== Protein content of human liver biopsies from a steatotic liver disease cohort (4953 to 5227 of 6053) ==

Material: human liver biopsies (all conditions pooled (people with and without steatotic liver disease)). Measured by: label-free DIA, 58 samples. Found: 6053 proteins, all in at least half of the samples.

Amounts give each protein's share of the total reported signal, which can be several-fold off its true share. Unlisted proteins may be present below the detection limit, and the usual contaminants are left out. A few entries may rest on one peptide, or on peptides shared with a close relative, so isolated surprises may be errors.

- PI4K2A, Phosphatidylinositol 4-kinase type 2-alpha	6.9 ppm
- CLASP2, CLIP-associating protein 2	6.9 ppm
- GTF2B, Transcription initiation factor IIB	6.9 ppm, seen in 57 of 58
- HEATR1, HEAT repeat-containing protein 1	6.9 ppm, seen in 57 of 58
- USP24, Ubiquitin carboxyl-terminal hydrolase 24	6.9 ppm
- BLOC1S4, Biogenesis of lysosome-related organelles complex 1 subunit 4	6.9 ppm, seen in 55 of 58
- WDR70, WD repeat-containing protein 70	6.9 ppm, seen in 50 of 58
- CDO1, Cysteine dioxygenase type 1	6.9 ppm, seen in 50 of 58
- EBAG9, Receptor-binding cancer antigen expressed on SiSo cells	6.9 ppm, seen in 49 of 58
- CHORDC1, Cysteine and histidine-rich domain-containing protein 1	6.9 ppm
- CHM, Rab proteins geranylgeranyltransferase component A 1	6.9 ppm, seen in 53 of 58
- PDE4DIP, Myomegalin	6.9 ppm
- RCOR1, REST corepressor 1	6.8 ppm, seen in 51 of 58
- PANK1, Pantothenate kinase 1	6.8 ppm, seen in 57 of 58
- BOP1, Ribosome biogenesis protein BOP1	6.8 ppm, seen in 54 of 58
- BSDC1, BSD domain-containing protein 1	6.8 ppm
- GFM2, Ribosome-releasing factor 2, mitochondrial	6.8 ppm
- PPIC, Peptidyl-prolyl cis-trans isomerase C	6.8 ppm, seen in 52 of 58
- GTF2F1, General transcription factor IIF subunit 1	6.8 ppm, seen in 51 of 58
- PAM16, Mitochondrial import inner membrane translocase subunit TIM16	6.8 ppm, seen in 51 of 58
- SMOC1, SPARC-related modular calcium-binding protein 1	6.8 ppm
- IL33, Interleukin-33	6.8 ppm, seen in 57 of 58
- HSPB6, Heat shock protein beta-6	6.8 ppm, seen in 55 of 58
- SLC38A10, Solute carrier family 38 member 10	6.8 ppm
- NOC3L, Nucleolar complex protein 3 homolog	6.8 ppm, seen in 56 of 58
- PELO, Protein pelota homolog	6.8 ppm
- INTS11, Integrator complex subunit 11	6.8 ppm, seen in 51 of 58
- MBD2, Methyl-CpG-binding domain protein 2	6.8 ppm, seen in 55 of 58
- LSM14B, Protein LSM14 homolog B	6.8 ppm, seen in 52 of 58
- ZC3H4, Zinc finger CCCH domain-containing protein 4	6.8 ppm, seen in 57 of 58
- EFNA1, Ephrin-A1	6.8 ppm, seen in 51 of 58
- CEP43, Centrosomal protein 43	6.8 ppm, seen in 57 of 58
- MFSD10, Major facilitator superfamily domain-containing protein 10	6.8 ppm, seen in 54 of 58
- LTBP4, Latent-transforming growth factor beta-binding protein 4	6.8 ppm, seen in 52 of 58
- PVR, Poliovirus receptor	6.8 ppm, seen in 57 of 58
- PLXND1, Plexin-D1	6.7 ppm, seen in 52 of 58
- MTFR1, Mitochondrial fission regulator 1	6.7 ppm
- NFATC2, Nuclear factor of activated T-cells, cytoplasmic 2	6.7 ppm, seen in 57 of 58
- PUS3, tRNA pseudouridine(38/39) synthase	6.7 ppm, seen in 41 of 58
- ATRX, Transcriptional regulator ATRX	6.7 ppm, seen in 53 of 58
- TAOK2, Serine/threonine-protein kinase TAO2	6.7 ppm, seen in 38 of 58
- PIH1D1, PIH1 domain-containing protein 1	6.7 ppm, seen in 56 of 58
- IDUA, Alpha-L-iduronidase	6.7 ppm, seen in 49 of 58
- AHCTF1, Protein ELYS	6.7 ppm
- MAGED2, Melanoma-associated antigen D2	6.7 ppm, seen in 51 of 58
- WASHC2A, WASH complex subunit 2A	6.7 ppm, seen in 55 of 58
- UBP1, Upstream-binding protein 1	6.7 ppm, seen in 50 of 58
- BYSL, Bystin	6.7 ppm, seen in 56 of 58
- ARHGEF1, Rho guanine nucleotide exchange factor 1	6.7 ppm
- RAB24, Ras-related protein Rab-24	6.7 ppm, seen in 52 of 58
- RABEP2, Rab GTPase-binding effector protein 2	6.7 ppm, seen in 51 of 58
- DENND4C, DENN domain-containing protein 4C	6.7 ppm, seen in 57 of 58
- TBCE, Tubulin-specific chaperone E	6.7 ppm
- PDK4, [Pyruvate dehydrogenase (acetyl-transferring)] kinase isozyme 4, mitochondrial	6.7 ppm, seen in 56 of 58
- MRPL35, Large ribosomal subunit protein bL35m	6.7 ppm, seen in 45 of 58
- ADIRF, Adipogenesis regulatory factor	6.7 ppm, seen in 51 of 58
- SERGEF, Secretion-regulating guanine nucleotide exchange factor	6.7 ppm, seen in 47 of 58
- ABCF2, ATP-binding cassette sub-family F member 2	6.7 ppm, seen in 54 of 58
- TBC1D22A, TBC1 domain family member 22A	6.7 ppm, seen in 54 of 58
- LIMS1, LIM and senescent cell antigen-like-containing domain protein 1	6.7 ppm
- RMC1, Regulator of MON1-CCZ1 complex	6.7 ppm, seen in 56 of 58
- AAK1, AP2-associated protein kinase 1	6.6 ppm, seen in 50 of 58
- FMR1, Fragile X messenger ribonucleoprotein 1	6.6 ppm
- MSTO1, Protein misato homolog 1	6.6 ppm, seen in 44 of 58
- PPP6R3, Serine/threonine-protein phosphatase 6 regulatory subunit 3	6.6 ppm, seen in 57 of 58
- EXOSC3, Exosome complex component RRP40	6.6 ppm, seen in 55 of 58
- HOOK3, Protein Hook homolog 3	6.6 ppm
- PTP4A1, Protein tyrosine phosphatase type IVA 1	6.6 ppm, seen in 36 of 58
- STK38, Serine/threonine-protein kinase 38	6.6 ppm, seen in 57 of 58
- NDRG3, Protein NDRG3	6.6 ppm, seen in 53 of 58
- SYNPO2, Synaptopodin-2	6.6 ppm
- PSTPIP2, Proline-serine-threonine phosphatase-interacting protein 2	6.6 ppm, seen in 57 of 58
- GATC, Glutamyl-tRNA(Gln) amidotransferase subunit C, mitochondrial	6.6 ppm, seen in 49 of 58
- BNIP3, BCL2/adenovirus E1B 19 kDa protein-interacting protein 3	6.6 ppm
- GLTP, Glycolipid transfer protein	6.6 ppm, seen in 53 of 58
- TSR2, Pre-rRNA-processing protein TSR2 homolog	6.6 ppm, seen in 51 of 58
- PHF3, PHD finger protein 3	6.6 ppm, seen in 50 of 58
- THOC2, THO complex subunit 2	6.6 ppm, seen in 50 of 58
- SLAIN2, SLAIN motif-containing protein 2	6.6 ppm
- HECTD1, E3 ubiquitin-protein ligase HECTD1	6.6 ppm
- SREK1, Splicing regulatory glutamine/lysine-rich protein 1	6.6 ppm, seen in 56 of 58
- NUDT7, Peroxisomal coenzyme A diphosphatase NUDT7	6.6 ppm, seen in 56 of 58
- SLC25A40, Mitochondrial glutathione transporter SLC25A40	6.6 ppm, seen in 51 of 58
- HTATSF1, 17S U2 SnRNP complex component HTATSF1	6.5 ppm
- MAPK8, Mitogen-activated protein kinase 8	6.5 ppm
- DDX60, Probable ATP-dependent RNA helicase DDX60	6.5 ppm
- XPO4, Exportin-4	6.5 ppm, seen in 55 of 58
- PARS2, Probable proline--tRNA ligase, mitochondrial	6.5 ppm
- GORASP1, Golgi reassembly-stacking protein 1	6.5 ppm, seen in 52 of 58
- CDNF, Cerebral dopamine neurotrophic factor	6.5 ppm, seen in 55 of 58
- LXN, Latexin	6.5 ppm, seen in 52 of 58
- MTMR12, Myotubularin-related protein 12	6.5 ppm
- MFN1, Mitofusin-1	6.5 ppm
- CDC40, Pre-mRNA-processing factor 17	6.5 ppm, seen in 55 of 58
- TXN2, Thioredoxin, mitochondrial	6.5 ppm, seen in 40 of 58
- COG3, Conserved oligomeric Golgi complex subunit 3	6.5 ppm, seen in 55 of 58
- MTMR1, Phosphatidylinositol-3-phosphate phosphatase MTMR1	6.5 ppm, seen in 54 of 58
- SERPINA11, Serpin A11	6.5 ppm, seen in 46 of 58
- SH3BP2, SH3 domain-binding protein 2	6.5 ppm, seen in 43 of 58
- RALGAPA2, Ral GTPase-activating protein subunit alpha-2	6.5 ppm
- DNAJC2, DnaJ homolog subfamily C member 2	6.5 ppm
- OSBPL11, Oxysterol-binding protein-related protein 11	6.5 ppm
- VCPIP1, Deubiquitinating protein VCPIP1	6.5 ppm
- SARAF, Store-operated calcium entry-associated regulatory factor	6.5 ppm, seen in 57 of 58
- GALNT1, Polypeptide N-acetylgalactosaminyltransferase 1	6.5 ppm, seen in 57 of 58
- TBC1D8B, TBC1 domain family member 8B	6.5 ppm
- TRAPPC12, Trafficking protein particle complex subunit 12	6.5 ppm, seen in 55 of 58
- LUC7L, Putative RNA-binding protein Luc7-like 1	6.5 ppm, seen in 50 of 58
- EDEM3, ER degradation-enhancing alpha-mannosidase-like protein 3	6.5 ppm, seen in 51 of 58
- TMEM238, Transmembrane protein 238	6.5 ppm, seen in 39 of 58
- DCAF1, DDB1- and CUL4-associated factor 1	6.4 ppm
- TATDN3, Deoxyribonuclease TATDN3	6.4 ppm, seen in 52 of 58
- PHACTR4, Phosphatase and actin regulator 4	6.4 ppm, seen in 53 of 58
- TUBGCP2, Gamma-tubulin complex component 2	6.4 ppm, seen in 48 of 58
- SUN1, SUN domain-containing protein 1	6.4 ppm
- GPALPP1, GPALPP motifs-containing protein 1	6.4 ppm, seen in 47 of 58
- TBC1D10A, TBC1 domain family member 10A	6.4 ppm, seen in 54 of 58
- ZFAND2B, AN1-type zinc finger protein 2B	6.4 ppm, seen in 49 of 58
- LUC7L3, Luc7-like protein 3	6.4 ppm
- FNBP1L, Formin-binding protein 1-like	6.4 ppm, seen in 49 of 58
- DERL2, Derlin-2	6.4 ppm, seen in 43 of 58
- RPIA, Ribose-5-phosphate isomerase	6.4 ppm, seen in 54 of 58
- AKTIP, AKT-interacting protein	6.4 ppm, seen in 52 of 58
- ACSS1, Acetyl-coenzyme A synthetase 2-like, mitochondrial	6.4 ppm, seen in 42 of 58
- CNOT9, CCR4-NOT transcription complex subunit 9	6.4 ppm, seen in 55 of 58
- WFS1, Wolframin	6.4 ppm
- INTS1, Integrator complex subunit 1	6.4 ppm, seen in 48 of 58
- TSR1, Pre-rRNA-processing protein TSR1 homolog	6.4 ppm, seen in 48 of 58
- WDR45, WD repeat domain phosphoinositide-interacting protein 4	6.4 ppm, seen in 37 of 58
- MLST8, Target of rapamycin complex subunit LST8	6.4 ppm
- FAM234A, Protein FAM234A	6.4 ppm, seen in 54 of 58
- CNOT7, CCR4-NOT transcription complex subunit 7	6.4 ppm, seen in 41 of 58
- MEPCE, 7SK snRNA methylphosphate capping enzyme	6.4 ppm, seen in 55 of 58
- NT5DC3, 5'-nucleotidase domain-containing protein 3	6.4 ppm, seen in 34 of 58
- SERF2, Small EDRK-rich factor 2	6.3 ppm, seen in 55 of 58
- ADA, Adenosine deaminase	6.3 ppm
- INTS13, Integrator complex subunit 13	6.3 ppm, seen in 54 of 58
- DENND2B, DENN domain-containing protein 2B	6.3 ppm, seen in 43 of 58
- PEX13, Peroxisomal membrane protein PEX13	6.3 ppm, seen in 55 of 58
- SDAD1, Protein SDA1 homolog	6.3 ppm, seen in 45 of 58
- ZFYVE26, Zinc finger FYVE domain-containing protein 26	6.3 ppm, seen in 30 of 58
- CDC16, Cell division cycle protein 16 homolog	6.3 ppm, seen in 57 of 58
- NPNT, Nephronectin	6.3 ppm, seen in 49 of 58
- MTR, Methionine synthase	6.3 ppm, seen in 56 of 58
- NGFR, Tumor necrosis factor receptor superfamily member 16	6.3 ppm, seen in 52 of 58
- GOLGB1, Golgin subfamily B member 1	6.3 ppm
- DDX54, ATP-dependent RNA helicase DDX54	6.3 ppm
- MRPL30, Large ribosomal subunit protein uL30m	6.3 ppm, seen in 54 of 58
- CDK9, Cyclin-dependent kinase 9	6.3 ppm
- FNDC3B, Fibronectin type III domain-containing protein 3B	6.3 ppm, seen in 57 of 58
- MTFP1, Mitochondrial fission process protein 1	6.3 ppm, seen in 48 of 58
- COX11, Cytochrome c oxidase assembly protein COX11, mitochondrial	6.2 ppm, seen in 51 of 58
- XPC, DNA repair protein complementing XP-C cells	6.2 ppm, seen in 57 of 58
- WDR81, WD repeat-containing protein 81	6.2 ppm
- IPO8, Importin-8	6.2 ppm, seen in 55 of 58
- NCF2, Neutrophil cytosol factor 2	6.2 ppm, seen in 56 of 58
- CHLSN, Protein cholesin	6.2 ppm, seen in 56 of 58
- HTT, Huntingtin	6.2 ppm
- CASP6, Caspase-6	6.2 ppm
- WAS, Actin nucleation-promoting factor WAS	6.2 ppm, seen in 46 of 58
- UBQLN2, Ubiquilin-2	6.2 ppm
- ACE, Angiotensin-converting enzyme	6.2 ppm, seen in 55 of 58
- MRPS9, Small ribosomal subunit protein uS9m	6.2 ppm
- IGKV1-17, Immunoglobulin kappa variable 1-17	6.2 ppm, seen in 39 of 58
- THRSP, Thyroid hormone-inducible hepatic protein	6.2 ppm, seen in 34 of 58
- SLMAP, Sarcolemmal membrane-associated protein	6.2 ppm, seen in 38 of 58
- MOCS1, Molybdenum cofactor biosynthesis protein 1	6.2 ppm, seen in 56 of 58
- CYP3A7, Cytochrome P450 3A7	6.1 ppm, seen in 46 of 58
- DNAJC10, DnaJ homolog subfamily C member 10	6.1 ppm, seen in 57 of 58
- TOM1L2, TOM1-like protein 2	6.1 ppm, seen in 50 of 58
- SIGLEC7, Sialic acid-binding Ig-like lectin 7	6.1 ppm, seen in 42 of 58
- MAK16, Protein MAK16 homolog	6.1 ppm, seen in 52 of 58
- KTI12, Protein KTI12 homolog	6.1 ppm, seen in 47 of 58
- SYTL4, Synaptotagmin-like protein 4	6.1 ppm, seen in 56 of 58
- ATP7B, Copper-transporting ATPase 2	6.1 ppm, seen in 56 of 58
- VWF, von Willebrand factor	6.1 ppm, seen in 55 of 58
- ADAMTSL4, ADAMTS-like protein 4	6.1 ppm, seen in 51 of 58
- FAM50A, Protein FAM50A	6.1 ppm, seen in 46 of 58
- NXF1, Nuclear RNA export factor 1	6.1 ppm
- PACS1, Phosphofurin acidic cluster sorting protein 1	6.1 ppm, seen in 56 of 58
- POMGNT1, Protein O-linked-mannose beta-1,2-N-acetylglucosaminyltransferase 1	6.1 ppm, seen in 42 of 58
- GEMIN5, Gem-associated protein 5	6.1 ppm, seen in 56 of 58
- RRP1B, Ribosomal RNA processing protein 1 homolog B	6 ppm
- HNF1A, Hepatocyte nuclear factor 1-alpha	6 ppm, seen in 54 of 58
- GPKOW, G-patch domain and KOW motifs-containing protein	6 ppm
- ARHGEF2, Rho guanine nucleotide exchange factor 2	6 ppm, seen in 44 of 58
- FBLN2, Fibulin-2	6 ppm, seen in 46 of 58
- DDB2, DNA damage-binding protein 2	6 ppm, seen in 50 of 58
- NKIRAS2, NF-kappa-B inhibitor-interacting Ras-like protein 2	6 ppm, seen in 46 of 58
- DNAJB6, DnaJ homolog subfamily B member 6	6 ppm, seen in 43 of 58
- RPAP3, RNA polymerase II-associated protein 3	6 ppm, seen in 57 of 58
- IGKV1-12/IGKV1D-12, Immunoglobulin kappa variable 1-12	6 ppm, seen in 47 of 58
- NADK, NAD kinase	6 ppm, seen in 54 of 58
- RPRD2, Regulation of nuclear pre-mRNA domain-containing protein 2	6 ppm, seen in 55 of 58
- BECN1, Beclin-1	6 ppm, seen in 40 of 58
- SERPINA10, Protein Z-dependent protease inhibitor	6 ppm, seen in 53 of 58
- SP1, Transcription factor Sp1	6 ppm, seen in 57 of 58
- ARHGAP25, Rho GTPase-activating protein 25	6 ppm, seen in 52 of 58
- ATXN2, Ataxin-2	6 ppm
- UBLCP1, Ubiquitin-like domain-containing CTD phosphatase 1	5.9 ppm, seen in 52 of 58
- CPM, Carboxypeptidase M	5.9 ppm
- GLMP, Glycosylated lysosomal membrane protein	5.9 ppm, seen in 49 of 58
- MTA1, Metastasis-associated protein MTA1	5.9 ppm, seen in 49 of 58
- MGME1, Mitochondrial genome maintenance exonuclease 1	5.9 ppm, seen in 46 of 58
- PLCG2, 1-phosphatidylinositol 4,5-bisphosphate phosphodiesterase gamma-2	5.9 ppm
- NFKB2, Nuclear factor NF-kappa-B p100 subunit	5.9 ppm, seen in 47 of 58
- ZDHHC5, Palmitoyltransferase ZDHHC5	5.9 ppm, seen in 55 of 58
- RSRC2, Arginine/serine-rich coiled-coil protein 2	5.9 ppm, seen in 54 of 58
- CPTP, Ceramide-1-phosphate transfer protein	5.9 ppm, seen in 49 of 58
- TRAPPC9, Trafficking protein particle complex subunit 9	5.9 ppm, seen in 55 of 58
- TRMT2A, tRNA (uracil-5-)-methyltransferase homolog A	5.9 ppm, seen in 47 of 58
- PPM1G, Protein phosphatase 1G	5.9 ppm
- HIKESHI, Protein Hikeshi	5.9 ppm, seen in 50 of 58
- HYCC2, Hyccin 2	5.9 ppm, seen in 51 of 58
- CCZ1B/CCZ1, Vacuolar fusion protein CCZ1 homolog B	5.9 ppm, seen in 45 of 58
- NCKIPSD, NCK-interacting protein with SH3 domain	5.9 ppm, seen in 54 of 58
- NUB1, NEDD8 ultimate buster 1	5.9 ppm
- NACC1, Nucleus accumbens-associated protein 1	5.9 ppm, seen in 52 of 58
- COX15, Heme A synthase COX15	5.9 ppm, seen in 48 of 58
- FBXO6, F-box only protein 6	5.9 ppm, seen in 54 of 58
- RAB20, Ras-related protein Rab-20	5.9 ppm, seen in 43 of 58
- CDC73, Parafibromin	5.9 ppm
- PDE2A, cGMP-dependent 3',5'-cyclic phosphodiesterase	5.9 ppm, seen in 47 of 58
- PLCG1, 1-phosphatidylinositol 4,5-bisphosphate phosphodiesterase gamma-1	5.8 ppm, seen in 47 of 58
- PUM2, Pumilio homolog 2	5.8 ppm, seen in 47 of 58
- ATG9A, Autophagy-related protein 9A	5.8 ppm, seen in 34 of 58
- GSDME, Gasdermin-E	5.8 ppm, seen in 50 of 58
- PDK3, [Pyruvate dehydrogenase (acetyl-transferring)] kinase isozyme 3, mitochondrial	5.8 ppm, seen in 52 of 58
- KLC1, Kinesin light chain 1	5.8 ppm, seen in 45 of 58
- ZFP91, E3 ubiquitin-protein ligase ZFP91	5.8 ppm, seen in 54 of 58
- ARHGEF18, Rho guanine nucleotide exchange factor 18	5.8 ppm, seen in 49 of 58
- LRCH1, Leucine-rich repeat and calponin homology domain-containing protein 1	5.8 ppm, seen in 52 of 58
- DNAJC13, DnaJ homolog subfamily C member 13	5.8 ppm
- PRP4K, Serine/threonine-protein kinase PRP4 homolog	5.8 ppm, seen in 56 of 58
- PDS5B, Sister chromatid cohesion protein PDS5 homolog B	5.8 ppm
- RPS6KA1, Ribosomal protein S6 kinase alpha-1	5.8 ppm, seen in 49 of 58
- USP12/USP46, Ubiquitin carboxyl-terminal hydrolase 12	5.8 ppm, seen in 49 of 58
- DIDO1, Death-inducer obliterator 1	5.8 ppm, seen in 57 of 58
- GOLGA4, Golgin subfamily A member 4	5.8 ppm
- REPS2, RalBP1-associated Eps domain-containing protein 2	5.8 ppm
- IGHV2-26, Immunoglobulin heavy variable 2-26	5.8 ppm, seen in 31 of 58
- GON7, EKC/KEOPS complex subunit GON7	5.8 ppm, seen in 51 of 58
- NUP188, Nucleoporin NUP188	5.8 ppm, seen in 56 of 58
- HKDC1, Hexokinase HKDC1	5.8 ppm, seen in 40 of 58
- SAP30BP, SAP30-binding protein	5.8 ppm, seen in 54 of 58
- RINT1, RAD50-interacting protein 1	5.7 ppm, seen in 56 of 58
- RING1, E3 ubiquitin-protein ligase RING1	5.7 ppm
- GFOD2, Glucose-fructose oxidoreductase domain-containing protein 2	5.7 ppm, seen in 38 of 58
- GATAD2A, Transcriptional repressor p66-alpha	5.7 ppm, seen in 52 of 58
- BAG5, BAG family molecular chaperone regulator 5	5.7 ppm, seen in 57 of 58
- TRPT1, tRNA 2'-phosphotransferase 1	5.7 ppm, seen in 50 of 58
- MMGT1, ER membrane protein complex subunit 5	5.7 ppm, seen in 55 of 58
- DIS3L2, DIS3-like exonuclease 2	5.7 ppm, seen in 52 of 58
- NCCRP1, F-box only protein 50	5.7 ppm, seen in 51 of 58
- ELMO2, Engulfment and cell motility protein 2	5.7 ppm
- INPP5A, Inositol polyphosphate-5-phosphatase A	5.7 ppm, seen in 52 of 58
- MANBA, Beta-mannosidase	5.7 ppm, seen in 48 of 58
- CGGBP1, CGG triplet repeat-binding protein 1	5.7 ppm, seen in 41 of 58
- CERT1, Ceramide transfer protein	5.7 ppm
- DIP2C, Disco-interacting protein 2 homolog C	5.7 ppm, seen in 50 of 58
- TTC9C, Tetratricopeptide repeat protein 9C	5.7 ppm, seen in 54 of 58
- ZNF24, Zinc finger protein 24	5.7 ppm, seen in 48 of 58
- RPRD1A, Regulation of nuclear pre-mRNA domain-containing protein 1A	5.7 ppm, seen in 51 of 58
- FPGT, Fucose-1-phosphate guanylyltransferase	5.7 ppm, seen in 53 of 58
- UBE2D1/UBE2D4, Ubiquitin-conjugating enzyme E2 D1	5.6 ppm, seen in 30 of 58
- ITFG1, T-cell immunomodulatory protein	5.6 ppm, seen in 48 of 58
- RANBP10, Ran-binding protein 10	5.6 ppm, seen in 53 of 58
- GPR180, Integral membrane protein GPR180	5.6 ppm, seen in 56 of 58
- TAMM41, Phosphatidate cytidylyltransferase, mitochondrial	5.6 ppm, seen in 53 of 58
- FAF1, FAS-associated factor 1	5.6 ppm, seen in 56 of 58
- DHX29, ATP-dependent RNA helicase DHX29	5.6 ppm, seen in 57 of 58
- COMMD8, COMM domain-containing protein 8	5.6 ppm, seen in 43 of 58
- NOL7, U3 small nucleolar RNA-associated protein NOL7	5.6 ppm, seen in 39 of 58
- WDR36, WD repeat-containing protein 36	5.6 ppm
- POF1B, Protein POF1B	5.6 ppm, seen in 53 of 58